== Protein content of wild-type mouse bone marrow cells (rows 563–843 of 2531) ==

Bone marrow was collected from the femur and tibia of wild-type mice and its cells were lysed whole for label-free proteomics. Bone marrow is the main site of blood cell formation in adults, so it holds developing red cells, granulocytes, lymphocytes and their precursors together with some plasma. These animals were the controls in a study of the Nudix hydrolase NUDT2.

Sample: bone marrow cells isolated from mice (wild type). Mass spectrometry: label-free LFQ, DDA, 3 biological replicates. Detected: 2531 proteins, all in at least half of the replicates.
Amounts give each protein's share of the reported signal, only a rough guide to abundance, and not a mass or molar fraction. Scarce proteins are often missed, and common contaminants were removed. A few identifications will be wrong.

Anxa6 (Annexin A6): 0.032%; Cacybp (Calcyclin-binding protein): 0.032%; Canx (Calnexin): 0.032%; Ndufs1 (NADH-ubiquinone oxidoreductase 75 kDa subunit, mitochondrial): 0.032%; Pck2 (Phosphoenolpyruvate carboxykinase [GTP], mitochondrial): 0.032%; Fech (Ferrochelatase, mitochondrial): 0.032%; Txnl1 (Thioredoxin-like protein 1): 0.032%; Ddx17 (Probable ATP-dependent RNA helicase DDX17): 0.032%; Capg (Macrophage-capping protein): 0.032%; Alox15 (Polyunsaturated fatty acid lipoxygenase ALOX15): 0.032%; Lgals9 (Galectin-9): 0.031%; M6pr (Cation-dependent mannose-6-phosphate receptor): 0.031%; Nop58 (Nucleolar protein 58): 0.031%; Hk3 (Hexokinase-3): 0.031%; Hnrnpdl (Heterogeneous nuclear ribonucleoprotein D-like): 0.031%; Chmp4b (Charged multivesicular body protein 4b): 0.031%; Twf2 (Twinfilin-2): 0.031%; Psma5 (Proteasome subunit alpha type-5): 0.031%; F13a1 (Coagulation factor XIII A chain): 0.031%; Cpne3 (Copine-3): 0.031%; Asah1 (Acid ceramidase): 0.031%; Efhd2 (EF-hand domain-containing protein D2): 0.031%.
Slc25a11 (Mitochondrial 2-oxoglutarate/malate carrier protein): 0.031%; Snrpf (Small nuclear ribonucleoprotein F): 0.031%; Akr1a1 (Aldo-keto reductase family 1 member A1): 0.031%; Srsf6 (Serine/arginine-rich splicing factor 6): 0.03%; Eif3b (Eukaryotic translation initiation factor 3 subunit B): 0.03%; Tufm (Elongation factor Tu, mitochondrial): 0.03%; Pklr (Pyruvate kinase PKLR): 0.03%; Gstp1/Gstp2 (Glutathione S-transferase P 1): 0.03%; Shmt2 (Serine hydroxymethyltransferase, mitochondrial): 0.03%; Ipo5 (Importin-5): 0.03%; Acadl (Long-chain specific acyl-CoA dehydrogenase, mitochondrial): 0.03%; U2af1 (Splicing factor U2AF 35 kDa subunit): 0.03%; Tsn (Translin): 0.03%; Mcpt8 (Mast cell protease 8): 0.029%; Psma2 (Proteasome subunit alpha type-2): 0.029%; Clta (Clathrin light chain A): 0.029%; Add1 (Alpha-adducin): 0.029%; Eftud2 (116 kDa U5 small nuclear ribonucleoprotein component): 0.029%; Api5 (Apoptosis inhibitor 5): 0.029%; Plbd1 (Phospholipase B-like 1): 0.029%; Uqcrfs1 (Cytochrome b-c1 complex subunit Rieske, mitochondrial): 0.029%; Rnh1 (Ribonuclease inhibitor): 0.029%.
Sfxn1 (Sideroflexin-1): 0.029%; Rpn2 (Dolichyl-diphosphooligosaccharide--protein glycosyltransferase subunit 2): 0.029%; Supt16h (FACT complex subunit SPT16): 0.029%; Mtch2 (Mitochondrial carrier homolog 2): 0.029%; Dhx9 (ATP-dependent RNA helicase A): 0.029%; Pycr2 (Pyrroline-5-carboxylate reductase 2): 0.029%; Sf3b2 (Splicing factor 3B subunit 2): 0.029%; Dlst (Dihydrolipoyllysine-residue succinyltransferase component of 2-oxoglutarate dehydrogenase complex, mitochondrial): 0.029%; Kpna2 (Importin subunit alpha-1): 0.028%; Capn1 (Calpain-1 catalytic subunit): 0.028%; Psmc3 (26S proteasome regulatory subunit 6A): 0.028%; Dnm2 (Dynamin-2): 0.028%; Apeh (Acylamino-acid-releasing enzyme): 0.028%; Gda (Guanine deaminase): 0.028%; Gsto1 (Glutathione S-transferase omega-1): 0.028%; Mob1a (MOB kinase activator 1A): 0.028%; Gatd3 (Glutamine amidotransferase-like class 1 domain-containing protein 3, mitochondrial): 0.028%; RTRAF (RNA transcription, translation and transport factor protein): 0.028%; Napsa (Napsin-A): 0.028%; Acat1 (Acetyl-CoA acetyltransferase, mitochondrial): 0.028%; Lamp1 (Lysosome-associated membrane glycoprotein 1): 0.028%; Dhx15 (ATP-dependent RNA helicase DHX15): 0.028%.
Psmb10 (Proteasome subunit beta type-10): 0.028%; Dnaja2 (DnaJ homolog subfamily A member 2): 0.028%; Mybpc2 (Myosin-binding protein C, fast-type): 0.028%; Atl3 (Atlastin-3): 0.028%; Ehd1 (EH domain-containing protein 1): 0.028%; Hagh (Hydroxyacylglutathione hydrolase, mitochondrial): 0.028%; Glul (Glutamine synthetase): 0.028%; Hyou1 (Hypoxia up-regulated protein 1): 0.028%; Hsd17b10 (3-hydroxyacyl-CoA dehydrogenase type-2): 0.028%; Hdac1 (Histone deacetylase 1): 0.028%; Prkcd (Protein kinase C delta type): 0.028%; Sod2 (Superoxide dismutase [Mn], mitochondrial): 0.028%; Eif3k (Eukaryotic translation initiation factor 3 subunit K): 0.028%; Serbp1 (SERPINE1 mRNA-binding protein 1): 0.027%; Sec61b (Protein transport protein Sec61 subunit beta): 0.027%; Impa1 (Inositol monophosphatase 1): 0.027%; Ttn (Titin): 0.027%; Tpr (Nucleoprotein TPR): 0.027%; Rsu1 (Ras suppressor protein 1): 0.027%; Lamp2 (Lysosome-associated membrane glycoprotein 2): 0.027%; Snrnp200 (U5 small nuclear ribonucleoprotein 200 kDa helicase): 0.027%; Pabpc4 (Polyadenylate-binding protein): 0.027%.
Ptpa (Serine/threonine-protein phosphatase 2A activator): 0.027%; Tcea1 (Transcription elongation factor A protein 1): 0.027%; Smc2 (Structural maintenance of chromosomes protein 2): 0.027%; Serpina3k (Serine protease inhibitor A3K): 0.027%; Cdk1 (Cyclin-dependent kinase 1): 0.027%; Idh3a (Isocitrate dehydrogenase [NAD] subunit alpha, mitochondrial): 0.027%; Ganab (Neutral alpha-glucosidase AB): 0.027%; Rab27a (Ras-related protein Rab-27A): 0.027%; Pfdn2 (Prefoldin subunit 2): 0.027%; Sec22b (Vesicle-trafficking protein SEC22b): 0.027%; Hmox1 (Heme oxygenase 1): 0.026%; Dnmt1 (DNA (cytosine-5)-methyltransferase 1): 0.026%; Ruvbl1 (RuvB-like 1): 0.026%; Trap1 (Heat shock protein 75 kDa, mitochondrial): 0.026%; Glod4 (Glyoxalase domain-containing protein 4): 0.026%; Rpa1 (Replication protein A 70 kDa DNA-binding subunit): 0.026%; Acads (Short-chain specific acyl-CoA dehydrogenase, mitochondrial): 0.026%; Col1a2 (Collagen alpha-2(I) chain): 0.026%; Ndufv2 (NADH dehydrogenase [ubiquinone] flavoprotein 2, mitochondrial): 0.026%; Ssb (Lupus La protein homolog): 0.026%; Psmd11 (26S proteasome non-ATPase regulatory subunit 11): 0.026%; Atp6v1b2 (V-type proton ATPase subunit B, brain isoform): 0.026%.
St13 (Hsc70-interacting protein): 0.026%; Iars1 (Isoleucine--tRNA ligase, cytoplasmic): 0.026%; Eif5 (Eukaryotic translation initiation factor 5): 0.026%; Gusb (Beta-glucuronidase): 0.026%; Septin2 (Septin-2): 0.026%; Ndufs3 (NADH dehydrogenase [ubiquinone] iron-sulfur protein 3, mitochondrial): 0.026%; Elob (Elongin-B): 0.026%; Xpo1 (Exportin-1): 0.026%; Psmd1 (26S proteasome non-ATPase regulatory subunit 1): 0.026%; Rrbp1 (Ribosome-binding protein 1): 0.026%; Vat1 (Synaptic vesicle membrane protein VAT-1 homolog): 0.026%; Asns (Asparagine synthetase [glutamine-hydrolyzing]): 0.026%; Eif4b (Eukaryotic translation initiation factor 4B): 0.026%; Prg3 (Proteoglycan 3): 0.026%; Etf1 (Eukaryotic peptide chain release factor subunit 1): 0.026%; Tnnc2 (Troponin C, skeletal muscle): 0.026%; Vps29 (Vacuolar protein sorting-associated protein 29): 0.025%; Parp1 (Poly [ADP-ribose] polymerase 1): 0.025%; Rars1 (Arginine--tRNA ligase, cytoplasmic): 0.025%; Ykt6 (Synaptobrevin homolog YKT6): 0.025%; Atp6v1a (V-type proton ATPase catalytic subunit A): 0.025%; Psmc6 (26S proteasome regulatory subunit 10B): 0.025%.
Pabpn1 (Polyadenylate-binding protein 2): 0.025%; Sdhb (Succinate dehydrogenase [ubiquinone] iron-sulfur subunit, mitochondrial): 0.025%; Rpl34 (Large ribosomal subunit protein eL34): 0.025%; Mthfd1l (Monofunctional C1-tetrahydrofolate synthase, mitochondrial): 0.025%; Prps2 (Ribose-phosphate pyrophosphokinase 2): 0.025%; Bcat2 (Branched-chain-amino-acid aminotransferase, mitochondrial): 0.025%; Got1 (Aspartate aminotransferase, cytoplasmic): 0.025%; Otub1 (Ubiquitin thioesterase OTUB1): 0.025%; Ilk (Scaffold protein ILK): 0.025%; Nudt21 (Cleavage and polyadenylation specificity factor subunit 5): 0.025%; Psmb1 (Proteasome subunit beta type-1): 0.025%; Hcfc1 (Host cell factor 1): 0.025%; Idh1 (Isocitrate dehydrogenase [NADP] cytoplasmic): 0.025%; Atp5mg (ATP synthase F(0) complex subunit g, mitochondrial): 0.025%; Apoa1 (Apolipoprotein A-I): 0.025%; Glrx3 (Glutaredoxin-3): 0.024%; Hmgn2 (Non-histone chromosomal protein HMG-17): 0.024%; Cad (Multifunctional protein CAD): 0.024%; Naca (Nascent polypeptide-associated complex subunit alpha, muscle-specific form): 0.024%; Dock2 (Dedicator of cytokinesis protein 2): 0.024%; Rbm39 (RNA-binding protein 39): 0.024%; Mat2a (S-adenosylmethionine synthase isoform type-2): 0.024%.
Pafah1b1 (Platelet-activating factor acetylhydrolase IB subunit beta): 0.024%; Cyb5a (Cytochrome b5): 0.024%; Blvra (Biliverdin reductase A): 0.024%; S100a13 (Protein S100-A13): 0.024%; Npepps (Puromycin-sensitive aminopeptidase): 0.024%; Vamp8 (Vesicle-associated membrane protein 8): 0.024%; Hnrnpul2 (Heterogeneous nuclear ribonucleoprotein U-like protein 2): 0.024%; Trim28 (Transcription intermediary factor 1-beta): 0.024%; Scp2 (Sterol carrier protein 2): 0.024%; Rab6a/Rab6b (Ras-related protein Rab-6A): 0.024%; Grb2 (Growth factor receptor-bound protein 2): 0.024%; Ptgr1 (Prostaglandin reductase 1): 0.024%; Vrk1 (Serine/threonine-protein kinase VRK1): 0.024%; Hexa (Beta-hexosaminidase subunit alpha): 0.024%; Lsm6 (U6 snRNA-associated Sm-like protein LSm6): 0.024%; Decr1 (2,4-dienoyl-CoA reductase [(3E)-enoyl-CoA-producing], mitochondrial): 0.024%; Ostf1 (Osteoclast-stimulating factor 1): 0.024%; Caprin1 (Caprin-1): 0.024%; Rab10 (Ras-related protein Rab-10): 0.023%; Clic4 (Chloride intracellular channel protein 4): 0.023%; Sptbn1 (Spectrin beta chain, non-erythrocytic 1): 0.023%; Immt (MICOS complex subunit Mic60): 0.023%.
Ruvbl2 (RuvB-like 2): 0.023%; Eif4g1 (Eukaryotic translation initiation factor 4 gamma 1): 0.023%; Eif1/Eif1b (Eukaryotic translation initiation factor 1): 0.023%, seen in 2 of 3; Tmod3 (Tropomodulin-3): 0.023%; Rab21 (Ras-related protein Rab-21): 0.023%; Csrp1 (Cysteine and glycine-rich protein 1): 0.023%; Sec23ip (SEC23-interacting protein): 0.023%; Fus (RNA-binding protein FUS): 0.023%; Niban1 (Protein Niban 1): 0.023%; Pdcd10 (Programmed cell death protein 10): 0.023%; Nasp (Nuclear autoantigenic sperm protein): 0.023%; G3bp1 (Ras GTPase-activating protein-binding protein 1): 0.023%; Nudc (Nuclear migration protein nudC): 0.023%; Eno3 (Beta-enolase): 0.023%; Rab14 (Ras-related protein Rab-14): 0.023%; Igha (Ig alpha chain C region): 0.023%; Ca3 (Carbonic anhydrase 3): 0.023%; Psme3 (Proteasome activator complex subunit 3): 0.023%; Prpf8 (Pre-mRNA-processing-splicing factor 8): 0.023%; Ssr4 (Translocon-associated protein subunit delta): 0.023%; Pdcd5 (Programmed cell death protein 5): 0.023%; Psmc1 (26S proteasome regulatory subunit 4): 0.023%.
Mta2 (Metastasis-associated protein MTA2): 0.023%; Ap2m1 (AP-2 complex subunit mu): 0.023%; Exoc8 (Exocyst complex component 8): 0.023%; Fkbp2 (Peptidyl-prolyl cis-trans isomerase FKBP2): 0.023%; Impdh2 (Inosine-5'-monophosphate dehydrogenase 2): 0.023%; Gars1 (Glycine--tRNA ligase): 0.023%; Metap2 (Methionine aminopeptidase 2): 0.023%; Casp3 (Caspase-3): 0.023%; Hdgf (Hepatoma-derived growth factor): 0.023%; Nup210 (Nuclear pore membrane glycoprotein 210): 0.022%; Coro1b (Coronin-1B): 0.022%; Hsd17b11 (Estradiol 17-beta-dehydrogenase 11): 0.022%; Ahnak (AHNAK nucleoprotein): 0.022%; Pnkp (Bifunctional polynucleotide phosphatase/kinase): 0.022%; Bub3 (Mitotic checkpoint protein BUB3): 0.022%; Psmd5 (26S proteasome non-ATPase regulatory subunit 5): 0.022%; Epb42 (Protein 4.2): 0.022%; Ndufa8 (NADH dehydrogenase [ubiquinone] 1 alpha subcomplex subunit 8): 0.022%; Rtn4 (Reticulon-4): 0.022%; Arhgap45 (Rho GTPase-activating protein 45): 0.022%; Rpia (Ribose-5-phosphate isomerase): 0.022%; Adss2 (Adenylosuccinate synthetase isozyme 2): 0.022%.
Ap2a1 (AP-2 complex subunit alpha-1): 0.022%; Smc3 (Structural maintenance of chromosomes protein 3): 0.022%; Dync1h1 (Cytoplasmic dynein 1 heavy chain 1): 0.022%; Cdc37 (Hsp90 co-chaperone Cdc37): 0.022%; Cpne1 (Copine-1): 0.022%; Surf4 (Surfeit locus protein 4): 0.022%; Snrpb/Snrpn (Small nuclear ribonucleoprotein-associated protein B): 0.022%; Syk (Tyrosine-protein kinase SYK): 0.022%; Dbnl (Drebrin-like protein): 0.022%; Puf60 (Poly(U)-binding-splicing factor PUF60): 0.022%; Serinc3 (Serine incorporator 3): 0.022%; Snrpa (U1 small nuclear ribonucleoprotein A): 0.022%; Eif3e (Eukaryotic translation initiation factor 3 subunit E): 0.022%; Eif3m (Eukaryotic translation initiation factor 3 subunit M): 0.022%; Fga (Fibrinogen alpha chain): 0.022%; Nutf2 (Nuclear transport factor 2): 0.021%; Septin11 (Septin-11): 0.021%; Pgrmc1 (Membrane-associated progesterone receptor component 1): 0.021%; Snx3 (Sorting nexin-3): 0.021%; Serpina1d (Alpha-1-antitrypsin 1-4): 0.021%; Atp5pf (ATP synthase peripheral stalk subunit F6, mitochondrial): 0.021%; Snrpa1 (U2 small nuclear ribonucleoprotein A'): 0.021%.
Tgm2 (Protein-glutamine gamma-glutamyltransferase 2): 0.021%; Napa (Alpha-soluble NSF attachment protein): 0.021%; Itga2b (Integrin alpha-IIb): 0.021%; S100a4 (Protein S100-A4): 0.021%; Sqor (Sulfide:quinone oxidoreductase, mitochondrial): 0.021%; Lrg1 (Leucine-rich HEV glycoprotein): 0.021%; Sf3a1 (Splicing factor 3A subunit 1): 0.021%; Gpx4 (Phospholipid hydroperoxide glutathione peroxidase GPX4): 0.021%; Add2 (Beta-adducin): 0.021%; Magoh/Magohb (Protein mago nashi homolog): 0.021%; Myo1f (Unconventional myosin-If): 0.021%; Rtcb (RNA-splicing ligase RtcB homolog): 0.021%; Aldh1a1 (Aldehyde dehydrogenase 1A1): 0.021%; Cbx5 (Chromobox protein homolog 5): 0.021%; Sf1 (Splicing factor 1): 0.021%; Ppp2cb (Serine/threonine-protein phosphatase 2A catalytic subunit beta isoform): 0.021%; Txndc17 (Thioredoxin domain-containing protein 17): 0.021%; Snd1 (Staphylococcal nuclease domain-containing protein 1): 0.021%; Ppox (Protoporphyrinogen oxidase): 0.021%; Isg15 (Ubiquitin-like protein ISG15): 0.021%, seen in 2 of 3; Ap2b1 (AP-2 complex subunit beta): 0.021%; Chi3l1 (Chitinase-3-like protein 1): 0.021%.
Ptprc (Receptor-type tyrosine-protein phosphatase C): 0.021%; Pak2 (Serine/threonine-protein kinase PAK 2): 0.021%; Rab1b (Ras-related protein Rab-1B): 0.021%; Gtf2f2 (General transcription factor IIF subunit 2): 0.021%; Psmb3 (Proteasome subunit beta type-3): 0.021%; Tnni2 (Troponin I, fast skeletal muscle): 0.021%; Pdha1 (Pyruvate dehydrogenase E1 component subunit alpha, somatic form, mitochondrial): 0.021%; Uhrf1 (E3 ubiquitin-protein ligase UHRF1): 0.021%; Pfkm (ATP-dependent 6-phosphofructokinase, muscle type): 0.02%; Sptan1 (Spectrin alpha chain, non-erythrocytic 1): 0.02%; Acp1 (Low molecular weight phosphotyrosine protein phosphatase): 0.02%; Cmpk2 (UMP-CMP kinase 2, mitochondrial): 0.02%; Hebp1 (Heme-binding protein 1): 0.02%; Selenbp1/Selenbp2 (Methanethiol oxidase): 0.02%; Man2b1 (Lysosomal alpha-mannosidase): 0.02%; Hcls1 (Hematopoietic lineage cell-specific protein): 0.02%; Eprs1 (Bifunctional glutamate/proline--tRNA ligase): 0.02%.